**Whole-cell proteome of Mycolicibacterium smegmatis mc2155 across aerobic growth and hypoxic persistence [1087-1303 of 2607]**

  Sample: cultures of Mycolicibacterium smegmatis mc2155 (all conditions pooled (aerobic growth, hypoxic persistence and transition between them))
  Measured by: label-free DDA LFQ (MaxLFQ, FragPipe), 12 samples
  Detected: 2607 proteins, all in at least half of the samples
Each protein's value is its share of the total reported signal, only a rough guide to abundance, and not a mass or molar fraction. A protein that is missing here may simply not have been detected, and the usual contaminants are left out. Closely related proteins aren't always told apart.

  MSMEG_0899 – Prolyl oligopeptidase family protein [A0QQW4]	150 ppm
  MSMEG_4977 – 3'(2'),5'-bisphosphate nucleotidase, putative [A0R240]	150 ppm
  fmt – Methionyl-tRNA formyltransferase [A0QWU2]	150 ppm
  MSMEG_1417 – Glyoxalase family protein [A0QSB2]	150 ppm
  MSMEG_4280 – Short chain dehydrogenase [A0R070]	150 ppm
  MSMEG_1762 – Aldehyde dehydrogenase (NAD(+)) [A0QT96]	150 ppm
  MSMEG_3308 – Universal stress protein family protein, putative [A0QXH9]	150 ppm
  pgl – 6-phosphogluconolactonase [A0QWX6]	150 ppm
  MSMEG_6134 – NADP-dependent fatty aldehyde dehydrogenase [A0R5B7]	150 ppm
  MSMEG_3863 – Pyridoxamine 5'-phosphate oxidase family protein [A0QZ16]	150 ppm
  MSMEG_2528 – Glycerate kinase [A0QVC7]	150 ppm
  MSMEG_6574 – Peroxynitrite isomerase 1 [A0R6J8]	150 ppm
  MSMEG_2019 – Short-chain dehydrogenase/reductase SDR [A0QTZ4]	150 ppm
  xylA – Xylose isomerase [A0R507]	150 ppm
  MSMEG_0824 – DLH domain-containing protein [A0QQP0]	150 ppm
  MSMEG_5691 – DUF3027 domain-containing protein [A0R436]	150 ppm
  argF – Ornithine carbamoyltransferase [A0QYS8]	150 ppm
  pntB – NAD(P) transhydrogenase subunit beta [A0QNN7]	150 ppm
  MSMEG_5176 – Methyltransferase type 11 [A0R2N4]	150 ppm
  MSMEG_6219 – ATPase family protein associated with various cellular activities (AAA) [A0R5K0]	150 ppm
  MSMEG_1341 – Enoyl-CoA hydratase 2 [A0QS41]	150 ppm
  MSMEG_6740 – 1-aminocyclopropane-1-carboxylate deaminase [A0R710]	150 ppm
  MSMEG_3683 – DUF22 domain-containing protein [A0QYJ8]	150 ppm
  MSMEG_6340 – Short-chain dehydrogenase/reductase SDR [A0R5W8]	150 ppm
  ribE – 6,7-dimethyl-8-ribityllumazine synthase [A0QWV1]	150 ppm
  MSMEG_4934 – Corrinoid adenosyltransferase [A0R1Z7]	150 ppm
  MSMEG_5545 – DNA-(apurinic or apyrimidinic site) lyase [A0R3P4]	150 ppm
  MSMEG_4382 – Dehydrogenase/reductase SDR family protein member 10 [A0R0G9]	150 ppm
  mmsB – 3-hydroxyisobutyrate dehydrogenase [A0QSJ0]	150 ppm
  MSMEG_6044 – HTH-type transcriptional regulator MSMEG_6044/MSMEI_5883 [A0R530]	150 ppm
  MSMEG_5479 – Type I antifreeze protein [A0R3H9]	150 ppm
  MSMEG_3020 – DUF3097 domain-containing protein [A0QWQ0]	150 ppm
  MSMEG_6451 – Transcriptional regulator, ArsR family protein [A0R676]	150 ppm
  MSMEG_4121 – GntR-family protein transcriptional regulator [A0QZR5]	150 ppm
  MSMEG_5121 – Aminotransferase [A0R2I0]	150 ppm
  MSMEG_3596 – ATPase [A0QYB1]	150 ppm
  MSMEG_5784 – Transcriptional regulatory protein [A0R4C4]	150 ppm
  MSMEG_6003 – Coenzyme A transferase, subunit B [A0R4Z1]	150 ppm
  pdxH – Pyridoxine/pyridoxamine 5'-phosphate oxidase [A0R420]	150 ppm
  MSMEG_0603 – Putative acyl-CoA dehydrogenase [A0QQ26]	150 ppm
  MSMEG_5048 – Conserved membrane protein [A0R2B0]	150 ppm
  MSMEG_2033 – Oxidoreductase, zinc-binding dehydrogenase family protein [A0QU07]	150 ppm
  MSMEG_5886 – Enoyl-CoA hydratase [A0R4M4]	150 ppm
  relA – GTP pyrophosphokinase [A0QWJ6]	150 ppm
  MSMEG_6387 – Probable arabinosyltransferase A [A0R612]	150 ppm
  MSMEG_2963 – Bacterial extracellular solute-binding protein, family protein 5 [A0QWJ4]	150 ppm
  MSMEG_4176 – Activator of Hsp90 ATPase homologue 1/2-like C-terminal domain-containing protein [A0QZW8]	150 ppm
  eda – 2-dehydro-3-deoxy-phosphogluconate aldolase [A0QP88]	140 ppm
  MSMEG_0876 – Short chain dehydrogenase [A0QQU2]	140 ppm
  MSMEG_3667 – Carboxylic ester hydrolase [A0QYI2]	140 ppm
  MSMEG_5118 – Nudix hydrolase [A0R2H6]	140 ppm
  MSMEG_3761 – Putative Clp protease subunit [A0QYR7]	140 ppm, found in 10 of 12
  MSMEG_0946 – NAD dependent epimerase/dehydratase family protein [A0QR11]	140 ppm
  MSMEG_4652 – D-oliose 4-ketoreductase [A0R177]	140 ppm
  tylF – Macrocin-O-methyltransferase [A0QPG3]	140 ppm
  MSMEG_0551 – ABC nitrate/sulfonate/bicarbonate transporter, ATPase subunit [A0QPX4]	140 ppm
  MSMEG_6388 – Probable arabinosyltransferase B [A0R613]	140 ppm
  MSMEG_4463 – CalR5 protein [A0R0P8]	140 ppm
  MSMEG_3019 – zinc-ribbon_6 domain-containing protein [A0QWP9]	140 ppm
  MSMEG_1701 – Purine nucleoside phosphorylase [A0QT39]	140 ppm
  MSMEG_0401 – Putative non-ribosomal peptide synthase [A0QPH6]	140 ppm
  MSMEG_0108 – Acyl-CoA dehydrogenase [A0QNN6]	140 ppm
  recG – ATP-dependent DNA helicase RecG [A0QV05]	140 ppm
  MSMEG_0091 – Putative transcriptional regulator [A0QNL9]	140 ppm
  MSMEG_5913 – Dioxygenase [A0R4Q1]	140 ppm
  glfT1 – Galactofuranosyltransferase GlfT1 [A0R5Z2]	140 ppm
  MSMEG_2073 – CAIB/BAIF family protein [A0QU46]	140 ppm
  MSMEG_1102 – Twin-arginine translocation pathway signal [A0QRF9]	140 ppm
  MSMEG_3159 – Methylmalonyl-CoA mutase large subunit [A0QX36]	140 ppm
  MSMEG_0900 – Eptc-inducible aldehyde dehydrogenase [A0QQW5]	140 ppm, found in 11 of 12
  MSMEG_3160 – LAO/AO transport system ATPase [A0QX37]	140 ppm
  MSMEG_6011 – Short chain dehydrogenase [A0R4Z8]	140 ppm, found in 10 of 12
  MSMEG_5726 – HpcH_HpaI domain-containing protein [A0R471]	140 ppm
  rmlC – dTDP-4-dehydrorhamnose 3,5-epimerase [A0QSK5]	140 ppm
  MSMEG_5130 – Probable monoacyl phosphatidylinositol tetramannoside-binding protein LpqW [A0R2I8]	140 ppm
  rmlD – dTDP-4-dehydrorhamnose reductase [A0QTF8]	140 ppm
  MSMEG_2267 – Tetratricopeptide repeat domain protein [A0QUN1]	140 ppm
  trpE – Anthranilate synthase component 1 [A0QX93]	140 ppm
  metXA – Homoserine O-acetyltransferase [A0QSZ0]	140 ppm
  MSMEG_0221 – Secreted protein [A0QNZ8]	140 ppm
  MSMEG_3363 – Regulatory protein, TetR [A0QXN2]	140 ppm, found in 11 of 12
  MSMEG_6020 – D-xylose-binding periplasmic protein [A0R506]	140 ppm
  MSMEG_2042 – Phosphotransferase enzyme family protein [A0QU15]	140 ppm
  MSMEG_6141 – N-acyl-D-glutamate amidohydrolase [A0R5C4]	140 ppm
  MSMEG_5057 – SUFU domain-containing protein [A0R2B9]	140 ppm
  MSMEG_0877 – Dihydrodipicolinate synthase [A0QQU1]	140 ppm
  MSMEG_5017 – Lipoprotein [A0R280]	140 ppm
  der – GTPase Der [A0QYP9]	140 ppm
  ispF – 2-C-methyl-D-erythritol 2,4-cyclodiphosphate synthase [A0R559]	140 ppm, found in 11 of 12
  MSMEG_1077 – Deazaflavin-dependent nitroreductase [A0QRD5]	140 ppm
  MSMEG_3016 – TGc domain-containing protein [A0QWP6]	140 ppm
  arsC – Arsenate reductase [A0R3C9]	140 ppm, found in 9 of 12
  fadE5 – Broad-specificity linear acyl-CoA dehydrogenase FadE5 [Q3L887]	140 ppm, found in 11 of 12
  MSMEG_0373 – 3-ketoacyl-CoA thiolase [A0QPE8]	140 ppm
  MSMEG_5736 – Cyclase/dehydrase [A0R481]	140 ppm, found in 11 of 12
  MSMEG_2630 – DHH family protein [A0QVM9]	140 ppm
  MSMEG_2105 – ATP dependent DNA ligase [A0QU75]	140 ppm
  MSMEG_4632 – Saccharopine dehydrogenase [A0R157]	140 ppm
  MSMEG_3492 – Phosphodiesterase [A0QY08]	140 ppm
  MSMEG_0061 – Ftsk/spoiiie family protein [A0QNJ1]	140 ppm
  MSMEG_5203 – DoxX subfamily protein, putative [A0R2R1]	130 ppm, found in 11 of 12
  pdtaS – Sensor histidine kinase PdtaS [A0QTP6]	130 ppm
  MSMEG_5199 – Putative acyl-CoA dehydrogenase [A0R2Q7]	130 ppm
  MSMEG_2932 – HIT family protein hydrolase [A0QWG3]	130 ppm
  MSMEG_3608 – Acetyl-CoA acetyltransferase [A0QYC3]	130 ppm
  MSMEG_2760 – Polyphosphate glucokinase [A0QW03]	130 ppm
  MSMEG_1621 – Pyrimidine-specific ribonucleoside hydrolase RihA [A0QSW1]	130 ppm
  MSMEG_5413 – Exopolyphosphatase [A0R3B6]	130 ppm
  ksdD – 3-oxosteroid 1-dehydrogenase [A0R4S9]	130 ppm
  MSMEG_1645 – NADH:flavin oxidoreductase/nadh oxidase [A0QSY4]	130 ppm
  dehII – Haloacid dehalogenase, type II [A0QXW6]	130 ppm
  hrpA – ATP-dependent helicase HrpA [A0R6L2]	130 ppm
  clpX – ATP-dependent Clp protease ATP-binding subunit ClpX [A0R196]	130 ppm
  MSMEG_3418 – Polyketide cyclase / dehydrase and lipid transport [A0QXT4]	130 ppm, found in 11 of 12
  cysD – Sulfate adenylyltransferase subunit 2 [A0R242]	130 ppm
  MSMEG_4577 – DegV family protein [A0R108]	130 ppm
  MSMEG_5734 – Alpha-methylacyl-CoA racemase [A0R479]	130 ppm
  MSMEG_2614 – ElaA protein [A0QVL3]	130 ppm, found in 11 of 12
  MSMEG_1695 – Phosphoglucomutase/phosphomannomutase [A0QT33]	130 ppm
  MSMEG_0007 – DUF3566 domain-containing protein [A0QNE2]	130 ppm
  MSMEG_2768 – DNA helicase [A0QW11]	130 ppm, found in 11 of 12
  MSMEG_2415 – Hemerythrin HHE cation binding region [A0QV17]	130 ppm
  MSMEG_1529 – Cutinase [A0QSM3]	130 ppm
  MSMEG_4309 – Low molecular weight protein-tyrosine-phosphatase [A0R098]	130 ppm
  treS – Trehalose synthase/amylase TreS [A0R6E0]	130 ppm
  rbsK – Ribokinase [A0R116]	130 ppm, found in 10 of 12
  MSMEG_4342 – Metallo-beta-lactamase family protein [A0R0C8]	130 ppm
  MSMEG_1528 – Cutinase [A0QSM2]	130 ppm, found in 11 of 12
  MSMEG_3489 – SGNH_hydro domain-containing protein [A0QY05]	130 ppm
  MSMEG_0760 – Thioesterase family protein [A0QQH8]	130 ppm
  MSMEG_6317 – Lipolytic enzyme, G-D-S-L [A0R5U7]	130 ppm
  MSMEG_5183 – 3-Hydroxyacyl-CoA dehydrogenase [A0R2P1]	130 ppm
  MSMEG_6099 – Probable conserved transmembrane protein rich in alanine [A0R582]	130 ppm
  MSMEG_2421 – Osmotically inducible protein C [A0QV23]	130 ppm
  MSMEG_6526 – Pyridoxamine 5'-phosphate oxidase family protein [A0R6F1]	130 ppm
  tsaD – tRNA N6-adenosine threonylcarbamoyltransferase [A0QSS1]	130 ppm
  MSMEG_3542 – GAF domain-containing protein [A0QY56]	130 ppm, found in 8 of 12
  MSMEG_6182 – Phage holin family protein [A0R5G4]	130 ppm
  octT – Diglucosylglycerate octanoyltransferase [A0R109]	130 ppm
  MSMEG_1594 – Enoyl-CoA hydratase [A0QST4]	130 ppm, found in 10 of 12
  MSMEG_3107 – ATP-grasp domain-containing protein [A0QWY4]	130 ppm
  MSMEG_6725 – ABC transporter, ATP-binding protein [A0R6Z5]	130 ppm
  murC – UDP-N-acetylmuramate--L-alanine ligase [A0R015]	130 ppm
  MSMEG_6220 – Lipoprotein [A0R5K1]	130 ppm
  MSMEG_4723 – DUF853 domain-containing protein [A0R1E5]	130 ppm
  arcA – Arginine deiminase [A0R3F0]	130 ppm
  MSMEG_4220 – Pyridoxal phosphate homeostasis protein [A0R009]	120 ppm
  MSMEG_6779 – MDMPI_N domain-containing protein [A0R749]	120 ppm
  MSMEG_2468 – L-carnitine dehydratase/bile acid-inducible protein F [A0QV70]	120 ppm
  MSMEG_0973 – Conserved membrane protein [A0QR37]	120 ppm
  iscS – Cysteine desulfurase [A0QRU5]	120 ppm
  MSMEG_0762 – Cytochrome P450 FAS1 [A0QQI0]	120 ppm
  MSMEG_3040 – Beta-lactamase [A0QWR8]	120 ppm
  MSMEG_6783 – Integral membrane protein [A0R753]	120 ppm, found in 11 of 12
  MSMEG_0079 – Transmembrane protein [A0QNK7]	120 ppm, found in 10 of 12
  trmB – tRNA (guanine-N(7)-)-methyltransferase [A0QP29]	120 ppm
  MSMEG_5285 – Phospholipase, patatin family protein [A0R2Z3]	120 ppm
  MSMEG_5213 – Guanylate cyclase [A0R2S1]	120 ppm, found in 11 of 12
  MSMEG_2074 – AB hydrolase-1 domain-containing protein [A0QU47]	120 ppm
  MSMEG_1920 – Diacylglycerol kinase, catalytic region [A0QTP8]	120 ppm, found in 11 of 12
  MSMEG_1804 – RNA polymerase sigma-F factor [A0QTD8]	120 ppm
  MSMEG_2500 – SGNH_hydro domain-containing protein [A0QVA0]	120 ppm
  MSMEG_0717 – Aldose 1-epimerase subfamily protein [A0QQD7]	120 ppm
  MSMEG_4972 – Acetyltransferase [A0R235]	120 ppm, found in 11 of 12
  MSMEG_6338 – Phosphoglycerate mutase family protein, putative [A0R5W7]	120 ppm, found in 11 of 12
  MSMEG_4507 – Antitoxin VapB [A0R0U1]	120 ppm, found in 10 of 12
  rnz – Ribonuclease Z [A0R0Z8]	120 ppm
  MSMEG_6153 – DNA polymerase III subunit delta' [A0R5D5]	120 ppm
  MSMEG_1643 – PQQ-binding-like beta-propeller repeat protein [A0QSY2]	120 ppm
  MSMEG_3514 – DUF4224 domain-containing protein [A0QY30]	120 ppm, found in 9 of 12
  MSMEG_6281 – N-acetylmuramoyl-L-alanine amidase [A0R5R2]	120 ppm, found in 11 of 12
  MSMEG_3685 – Transmembrane protein [A0QYK0]	120 ppm, found in 9 of 12
  MSMEG_2958 – Secreted protein [A0QWI9]	120 ppm, found in 11 of 12
  MSMEG_5849 – RelA_SpoT domain-containing protein [A0R4I7]	120 ppm
  MSMEG_4538 – Cysteine desulfurase [A0R0X2]	120 ppm
  rsmG – Ribosomal RNA small subunit methyltransferase G [A0R7J5]	120 ppm, found in 11 of 12
  otsA – Trehalose-6-phosphate synthase [A0R4M9]	120 ppm
  MSMEG_0882 – Pyridoxamine 5'-phosphate oxidase family protein [A0QQU7]	120 ppm, found in 11 of 12
  MSMEG_4190 – Inositol monophosphatase family protein [A0QZY1]	120 ppm
  MSMEG_1052 – Amino acid carrier protein [A0QRB1]	120 ppm, found in 11 of 12
  MSMEG_5259 – Thioredox_DsbH domain-containing protein [A0R2W7]	120 ppm
  rmlA – Glucose-1-phosphate thymidylyltransferase [A0QPF9]	120 ppm
  MSMEG_1835 – TobH protein [A0QTG7]	120 ppm
  MSMEG_5999 – Short chain dehydrogenase [A0R4Y7]	120 ppm
  MSMEG_6289 – Trypsin [A0R5R9]	120 ppm
  MSMEG_4128 – Methyltransf_25 domain-containing protein [A0QZS2]	120 ppm
  MSMEG_2360 – 4-coumarate:CoA ligase [A0QUW5]	120 ppm
  MSMEG_0270 – Aminoglycoside phosphotransferase [A0QP47]	120 ppm
  MSMEG_0120 – Probable transcriptional regulatory protein [A0QNP8]	120 ppm
  MSMEG_4484 – Putative conserved transmembrane protein [A0R0R8]	120 ppm
  MSMEG_0819 – N-carbamoyl-L-amino acid amidohydrolase [A0QQN5]	120 ppm
  nadB – L-aspartate oxidase [A0QX76]	120 ppm
  rbpA – RNA polymerase-binding protein RbpA [A0QZ11]	120 ppm
  MSMEG_4242 – Transcriptional regulatory protein [A0R031]	120 ppm, found in 11 of 12
  mazG – Nucleoside triphosphate pyrophosphohydrolase [A0R3C4]	120 ppm
  MSMEG_6208 – Palmitoyl-CoA hydrolase [A0R5I9]	120 ppm
  MSMEG_5210 – Hydrolase [A0R2R9]	120 ppm
  MSMEG_5028 – HIT family protein [A0R291]	120 ppm
  MSMEG_5335 – Formamidase [A0R342]	120 ppm
  MSMEG_2761 – Putative secreted alanine rich protein [A0QW05]	120 ppm, found in 9 of 12
  edd – Phosphogluconate dehydratase [A0QP89]	120 ppm
  secF – Protein-export membrane protein SecF [A0QWJ3]	120 ppm
  truB – tRNA pseudouridine synthase B [A0QVP8]	120 ppm
  MSMEG_1039 – Periplasmic binding protein [A0QR99]	120 ppm
  MSMEG_2648 – Sfp-type phosphopantetheinyl transferase [A0QVP7]	120 ppm, found in 10 of 12
  MSMEG_5087 – Cytokinin riboside 5'-monophosphate phosphoribohydrolase [A0R2E9]	120 ppm
  MSMEG_6112 – Hydrolase [A0R595]	120 ppm
  MSMEG_3240 – DNA-binding response regulator, LuxR family protein [A0QXB5]	120 ppm
  MSMEG_0767 – Lumazine-binding protein [A0QQI5]	120 ppm, found in 7 of 12
  MSMEG_2599 – GntR-family protein transcriptional regulator [A0QVJ8]	120 ppm, found in 10 of 12
  MSMEG_4570 – CP_ATPgrasp_1 domain-containing protein [A0R101]	120 ppm
  MSMEG_2164 – Transcriptional regulator, putative [A0QUD0]	110 ppm
  MSMEG_6258 – Nitroreductase family protein [A0R5N9]	110 ppm
  MSMEG_1882 – Diacylglycerol O-acyltransferase [A0QTL0]	110 ppm
  MSMEG_0628 – Amidohydrolase family protein [A0QQ51]	110 ppm
  trpA – Tryptophan synthase alpha chain [A0QX97]	110 ppm
  rimM – Ribosome maturation factor RimM [A0QV39]	110 ppm